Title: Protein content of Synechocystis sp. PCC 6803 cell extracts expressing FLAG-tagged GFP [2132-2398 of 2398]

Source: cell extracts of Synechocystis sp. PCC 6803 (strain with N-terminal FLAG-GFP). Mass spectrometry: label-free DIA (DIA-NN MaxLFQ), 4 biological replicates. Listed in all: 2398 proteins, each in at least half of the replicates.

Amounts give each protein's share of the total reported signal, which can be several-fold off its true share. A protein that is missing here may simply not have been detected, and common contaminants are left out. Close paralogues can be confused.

gene	protein	abundance (ppm)	detected in
dacB	Penicillin-binding protein 4	7.2	4/4
sll0471	Sll0471 protein	7.2	4/4
sll0544	Sll0544 protein	7.2	4/4
pbp	Penicillin-binding protein 4	7.1	4/4
ETR1	Ethylene response sensor protein	7.1	4/4
sll0871	Sll0871 protein	7.1	4/4
sll7064	TIGR03984 family CRISPR-associated protein	7.1	4/4
sll8002	Sll8002 protein	7.1	4/4
sll1752	Sll1752 protein	7	4/4
phoA	Alkaline phosphatase	7	4/4
recF	DNA replication and repair protein RecF	6.9	4/4
sll1330	OmpR subfamily	6.9	4/4
merA	Mercuric reductase	6.9	4/4
sll1225	Sll1225 protein	6.9	4/4
cad	Lysine decarboxylase	6.9	4/4
ssl0832	Ssl0832 protein	6.9	3/4
sll1132	Sll1132 protein	6.8	4/4
sll0556	Sll0556 protein	6.8	4/4
sll1482	Sll1482 protein	6.8	4/4
sll7033	Sll7033 protein	6.7	3/4
slr0091	Aldehyde dehydrogenase	6.7	4/4
sll0424	Sll0424 protein	6.7	4/4
sll1715	Sll1715 protein	6.7	4/4
pxcL	PxcA-like protein	6.6	4/4
recR	Recombination protein RecR	6.6	4/4
queE	7-carboxy-7-deazaguanine synthase	6.6	4/4
slr0358	Slr0358 protein	6.5	4/4
sll0943	Sll0943 protein	6.5	4/4
csgA	Cell-cell signaling protein, C-factor	6.4	4/4
slr2115	Slr2115 protein	6.4	4/4
sll0654	Alkaline phosphatase	6.4	4/4
sll2008	Processing protease	6.4	4/4
sll0200	Transposase	6.3	4/4
pleD	PleD	6.3	3/4
sll5050	Sll5050 protein	6.3	4/4
sll0268	Sll0268 protein	6.3	4/4
slr0479	Slr0479 protein	6.3	4/4
glmM	Phosphoglucosamine mutase	6.3	4/4
hypD	Hydrogenase isoenzymes formation protein HypD	6.2	4/4
murJ	Probable lipid II flippase MurJ	6.2	4/4
lipA2	Lipoyl synthase 2	6.2	4/4
fecB	Iron(III) dicitrate-binding periplasmic protein	6.2	4/4
slr0459	Slr0459 protein	6.2	4/4
ftsW	Probable peptidoglycan glycosyltransferase FtsW	6.1	4/4
sll1606	Sll1606 protein	6.1	4/4
sll1624	Regulatory components of sensory transduction system	6	4/4
slr0114	Slr0114 protein	6	4/4
slr1778	Slr1778 protein	6	4/4
slr0108	Slr0108 protein	6	4/4
codA	Cytosine deaminase	6	4/4
slr1135	Slr1135 protein	6	4/4
slr1425	Slr1425 protein	6	4/4
slr1478	Slr1478 protein	6	4/4
slr2010	Slr2010 protein	5.9	4/4
sll0611	Sll0611 protein	5.9	4/4
sll1265	Sll1265 protein	5.9	4/4
miaA	tRNA dimethylallyltransferase	5.9	4/4
slr0408	Slr0408 protein	5.8	4/4
slr1566	Slr1566 protein	5.8	4/4
sll1664	Sll1664 protein	5.8	4/4
slr1809	Slr1809 protein	5.8	4/4
slr6051	Slr6051 protein	5.8	4/4
sll5043	Sll5043 protein	5.8	4/4
ssr1600	Ssr1600 protein	5.8	4/4
ssl1792	Ssl1792 protein	5.7	4/4
slr1045	Probable ABC transporter permease protein slr1045	5.7	4/4
rsgA	Small ribosomal subunit biogenesis GTPase RsgA	5.7	4/4
slr1300	Uncharacterized protein slr1300	5.7	4/4
slr0514	Slr0514 protein	5.7	4/4
sll1166	Sll1166 protein	5.7	4/4
sll0549	Sll0549 protein	5.6	4/4
slr1085	Slr1085 protein	5.6	4/4
slr0299	Slr0299 protein	5.6	3/4
ntcB	Probable nitrogen assimilation transcriptional activator	5.6	4/4
aat	Leucyl/phenylalanyl-tRNA--protein transferase	5.6	4/4
menC	o-succinylbenzoate synthase	5.6	4/4
sll0462	Sll0462 protein	5.5	4/4
slr0640	histidine kinase	5.5	4/4
sll1885	Sll1885 protein	5.5	4/4
slr2078	Slr2078 protein	5.4	4/4
slr1917	Slr1917 protein	5.4	2/4
slr1209	Slr1209 protein	5.4	4/4
sll0846	Sll0846 protein	5.4	4/4
slr0815	Slr0815 protein	5.4	4/4
sll0932	Sll0932 protein	5.4	4/4
slr0354	ABC transporter	5.3	4/4
rpoF	RNA polymerase sigma-37	5.3	4/4
slr1113	ABC transporter	5.3	4/4
slr1474	Slr1474 protein	5.3	4/4
slr1083	Slr1083 protein	5.3	4/4
sll2015	Sll2015 protein	5.3	4/4
slr1336	Ca(2+)/H(+) antiporter	5.2	4/4
slr1575	Slr1575 protein	5.2	4/4
dnaB	Replicative DNA helicase DnaB	5.2	4/4
sll1618	Sll1618 protein	5.2	4/4
sll0743	Sll0743 protein	5.1	4/4
sll7028	Sll7028 protein	5.1	4/4
sll1549	Sll1549 protein	5.1	4/4
slr0960	Slr0960 protein	5.1	4/4
sll0488	Sll0488 protein	5.1	4/4
sll1061	Sll1061 protein	5	4/4
sll1509	Ycf20-like protein	5	4/4
ntpJ	Na+-ATPase subunit J	5	4/4
sll1392	Sll1392 protein	5	4/4
slr7026	Uncharacterized protein	5	4/4
nlpD	Lipoprotein NlpD	5	4/4
sll1386	Sll1386 protein	5	4/4
cbiA	Cobyrinate a,c-diamide synthase	4.9	4/4
slr1946	Slr1946 protein	4.9	4/4
sll1960	Sll1960 protein	4.9	4/4
slr1885	bis(5'-nucleosyl)-tetraphosphatase (symmetrical)	4.9	4/4
slr5071	HTH cro/C1-type domain-containing protein	4.9	4/4
sll7070	Holin	4.9	4/4
mrcB	peptidoglycan glycosyltransferase	4.8	4/4
ggtC	Osmoprotective compounds uptake permease protein GgtC	4.8	4/4
chlL	Light-independent protochlorophyllide reductase iron-sulfur ATP-binding protein	4.7	3/4
sll8006	Type I restriction-modification system S subunit	4.7	4/4
sll0095	Uncharacterized protein sll0095	4.7	4/4
mutL	DNA mismatch repair protein MutL	4.7	4/4
mntA	Manganese transport system ATP-binding protein MntA	4.6	4/4
slr1759	histidine kinase	4.6	4/4
slr0109	Slr0109 protein	4.6	4/4
slr0337	Slr0337 protein	4.5	4/4
sll0721	Leukotoxin LtA	4.5	4/4
slr1956	Slr1956 protein	4.5	4/4
slr1485	Slr1485 protein	4.5	2/4
slr1562	Probable glutaredoxin slr1562	4.4	4/4
hsp17	16.6 kDa small heat shock protein, molecular chaperon	4.4	4/4
ssl2559	Ferredoxin	4.4	4/4
slr1737	Slr1737 protein	4.3	4/4
sll1675	Sll1675 protein	4.3	2/4
slr5016	HTH cro/C1-type domain-containing protein	4.3	4/4
sll0858	Sll0858 protein	4.3	4/4
sll1562	Sll1562 protein	4.3	4/4
ssr2201	Ssr2201 protein	4.3	4/4
radA	DNA repair protein RadA	4.3	4/4
slr0748	Slr0748 protein	4.3	4/4
slr1339	Slr1339 protein	4.2	4/4
hemW	Heme chaperone HemW	4.2	4/4
sll0914	Sll0914 protein	4.2	4/4
slr0286	Slr0286 protein	4.2	4/4
slr6103	Slr6103 protein	4.2	4/4
rsmE	Ribosomal RNA small subunit methyltransferase E	4.1	4/4
slr0023	Slr0023 protein	4.1	3/4
sll0031	Sll0031 protein	4.1	4/4
slr2080	Slr2080 protein	4.1	4/4
spkE	Serine/threonine-protein kinase-like protein E	4.1	4/4
slr0103	Slr0103 protein	4	4/4
sll0545	Sll0545 protein	4	4/4
slr2118	Slr2118 protein	4	4/4
sll0993	Potassium channel	3.9	4/4
mraY	Phospho-N-acetylmuramoyl-pentapeptide-transferase	3.9	2/4
slr0383	Slr0383 protein	3.9	4/4
sll1340	Sll1340 protein	3.9	4/4
slr1495	Slr1495 protein	3.9	4/4
slr5021	Slr5021 protein	3.8	4/4
slr0981	Slr0981 protein	3.8	4/4
ssr1765	UPF0150 protein ssr1765	3.8	4/4
sll0361	Sll0361 protein	3.8	3/4
slr1611	Slr1611 protein	3.8	2/4
ziaR	Transcriptional repressor SmtB homolog	3.8	4/4
ycf40	Ycf40 protein	3.8	4/4
slr0179	Slr0179 protein	3.8	4/4
hitB	Iron utilization protein	3.7	4/4
slr0975	Slr0975 protein	3.7	4/4
slr0306	Slr0306 protein	3.7	4/4
sll1203	Sll1203 protein	3.6	4/4
slr1070	Slr1070 protein	3.6	3/4
slr0285	Slr0285 protein	3.6	4/4
slr1117	Slr1117 protein	3.6	4/4
sll1671	Sll1671 protein	3.6	4/4
sll0658	Sll0658 protein	3.5	4/4
sll0825	CC-adding tRNA nucleotidyltransferase	3.5	4/4
slr0728	Slr0728 protein	3.5	4/4
slr6058	Slr6058 protein	3.5	4/4
sll0555	Methionine aminopeptidase C	3.5	4/4
tilS	tRNA(Ile)-lysidine synthase	3.4	4/4
slr1019	Uncharacterized isomerase slr1019	3.4	4/4
slr2062	Transposase	3.4	4/4
slr0143	Uncharacterized WD repeat-containing protein slr0143	3.3	4/4
slr0612	Uncharacterized RNA pseudouridine synthase slr0612	3.3	4/4
sll7031	Sll7031 protein	3.3	4/4
recO	DNA repair protein RecO	3.2	4/4
slr0359	Slr0359 protein	3.2	4/4
arsC	Glutaredoxin arsenate reductase	3.2	4/4
rsmB	Probable ribosomal RNA small subunit methyltransferase B	3.1	4/4
menE	O-succinylbenzoic acid--CoA ligase	3.1	4/4
slr1876	Slr1876 protein	3.1	4/4
slr2042	Uncharacterized protein slr2042	3.1	4/4
slr0104	Uncharacterized protein slr0104	3	4/4
slr0238	Slr0238 protein	3	4/4
sll1697	Thylakoid-associated protein sll1697	3	4/4
sll0983	Sll0983 protein	3	4/4
slr8038	WD-repeat protein	3	3/4
slr7059	Slr7059 protein	3	4/4
hrcA	Heat-inducible transcription repressor HrcA	3	4/4
sll1103	Sll1103 protein	3	3/4
ssl7039	Ssl7039 protein	2.9	4/4
sll1263	Uncharacterized transporter sll1263	2.9	4/4
slr1950	Cation-transporting ATPase E1-E2 ATPase	2.9	4/4
pobA	Phenoxybenzoate dioxygenase	2.9	4/4
slr0309	Uncharacterized methyltransferase slr0309	2.9	4/4
sll0775	Sll0775 protein	2.7	4/4
slr0095	O-methyltransferase	2.7	4/4
kdpA	Potassium-transporting ATPase potassium-binding subunit	2.7	4/4
slr7054	Uncharacterized protein	2.7	4/4
sll0242	Sll0242 protein	2.7	4/4
ssl2420	Ssl2420 protein	2.6	4/4
slr1920	Slr1920 protein	2.6	4/4
rpoE	RNA polymerase sigma-E factor	2.6	4/4
ssr0657	Ssr0657 protein	2.6	4/4
prmC	Release factor glutamine methyltransferase	2.5	4/4
slr7037	Slr7037 protein	2.5	4/4
psr	Regulation of penicillin binding protein 5 production	2.5	3/4
hik2	Sensor histidine kinase Hik2	2.5	4/4
sll5046	Sulfotransferase	2.4	3/4
slr1462	Slr1462 protein	2.4	3/4
slr0668	Slr0668 protein	2.4	4/4
sll1251	Sll1251 protein	2.3	4/4
slr0505	Slr0505 protein	2.3	4/4
ssl3364	Ssl3364 protein	2.3	4/4
slr5078	Slr5078 protein	2.2	3/4
slr1594	PatA subfamily	2.2	4/4
slr1869	Slr1869 protein	2.2	4/4
sll0496	Sll0496 protein	2.1	3/4
pmgA	PmgA	2.1	4/4
slr0820	Glucosyltransferase	2.1	4/4
sll1232	Sll1232 protein	2.1	4/4
sll0280	Sll0280 protein	2	4/4
sll5060	histidine kinase	1.9	4/4
sll0240	ABC transporter	1.9	4/4
sll0355	Uncharacterized transporter sll0355	1.9	2/4
slr1440	Slr1440 protein	1.8	4/4
sll1632	Sll1632 protein	1.8	3/4
slr5101	Slr5101 protein	1.8	3/4
icsA	LPS glycosyltransferase IcsA	1.8	2/4
slr1403	Slr1403 protein	1.7	4/4
slr1400	histidine kinase	1.6	4/4
dpm1	Dolichyl-phosphate-mannose synthase	1.5	3/4
kaiB2	Circadian clock protein KaiB2	1.5	2/4
slr1444	Slr1444 protein	1.5	4/4
sll0528	Putative zinc metalloprotease sll0528	1.4	2/4
sll5076	Sll5076 protein	1.4	2/4
bchE	Anaerobic magnesium-protoporphyrin IX monomethyl ester cyclase	1.4	4/4
ssl5039	Uncharacterized protein	1.4	4/4
slr1862	Slr1862 protein	1.4	4/4
slr7097	Slr7097 protein	1.4	4/4
ssr5011	UPF0235 protein ssr5011	1.3	4/4
slr6107	Slr6107 protein	1.3	2/4
sll1725	ABC transporter	1.3	3/4
slr5111	Uncharacterized protein	1.3	2/4
slr0090	Uncharacterized protein slr0090	1.2	3/4
sll0310	Sll0310 protein	1.1	4/4
slr1592	Uncharacterized RNA pseudouridine synthase slr1592	1	2/4
sll1738	Sll1738 protein	1	3/4
sll0191	Uncharacterized PKHD-type hydroxylase sll0191	1	2/4
sll0597	Sll0597 protein	0.99	2/4
alr	Alanine racemase	0.84	2/4
hypF	Carbamoyltransferase HypF	0.81	3/4
slr0121	Slr0121 protein	0.69	4/4
sll1401	Sll1401 protein	0.66	2/4
slr1186	Slr1186 protein	0.63	2/4
slr0302	Slr0302 protein	0.54	2/4
ziaA	Zinc-transporting ATPase	0.54	2/4
slr7057	HNH nuclease domain-containing protein	0.49	2/4
slr0813	Ceramide glucosyltransferase	0.41	3/4
sll1500	UPF0284 protein sll1500	0.27	2/4